**RRM domain-containing protein (RBM3) in Gallus gallus**

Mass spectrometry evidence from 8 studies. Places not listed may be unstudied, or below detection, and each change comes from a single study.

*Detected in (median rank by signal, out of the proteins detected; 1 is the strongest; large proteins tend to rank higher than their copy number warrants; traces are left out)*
  brain  rank 220 of 6300 (1 study)
  midbrain  rank 220 of 5800 (1 study)
  DT40 cells  rank 580 of 4100 (1 study)
  liver  rank 1400 of 5300 (1 study)
  bursa of Fabricius (Gallus gallus with Reticuloendotheliosis virus)  rank 1900 of 5600 (1 study)

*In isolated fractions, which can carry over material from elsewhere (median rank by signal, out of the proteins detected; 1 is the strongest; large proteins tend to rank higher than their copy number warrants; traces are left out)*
  DT40 cells, chromatin  rank 240 of 4200 (1 study)

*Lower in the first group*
  day 15 vs day 1 of chondrogenic culture [chondrogenic micromass cultures from chicken embryonic limb bud chondroprogenitor cells]: 2.1x (n=3)
  day 6 vs day 1 of chondrogenic culture [chondrogenic micromass cultures from chicken embryonic limb bud chondroprogenitor cells]: 1.6x (n=3)

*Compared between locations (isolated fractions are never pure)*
  migrasomes (collagen) vs cell body [Gallus gallus embryo cells]: 2.3x lower (n=3)
  migrasomes (trypsin) vs cell body [Gallus gallus embryo cells]: 2.1x lower (n=2)

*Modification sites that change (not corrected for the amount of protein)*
  S14 phosphorylation (A0A3Q3AZJ6): diapause (cold storage at 16 °C for about a week) vs fresh [chicken embryos (blastoderm)]: 1.6x higher (n=3)
  S165 phosphorylation (A0A3Q3AZJ6): 4 h incubation at 37.8 °C vs diapause [chicken embryos (blastoderm)]: 1.4x lower (n=3)